Title: PRAME like 30 (Pramel30), Mus musculus

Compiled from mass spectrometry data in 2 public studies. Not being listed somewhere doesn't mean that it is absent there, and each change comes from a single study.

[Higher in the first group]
- epiblast-like cells (48 h differentiation) vs naive embryonic stem cells, both wild type, in epiblast-like cells differentiated for 48 h from mouse J1 embryonic stem cells vs naive mouse J1 embryonic stem cells cultured in 2i/LIF: 2× (n=3)

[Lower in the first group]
- 48 h of epiblast-like cell induction vs untreated, in mouse embryonic stem cells (E14TG2a) differentiated towards epiblast-like cells: 10× (n=4)
- 72 h of epiblast-like cell induction vs untreated, in mouse embryonic stem cells (E14TG2a) differentiated towards epiblast-like cells: 17× (n=4)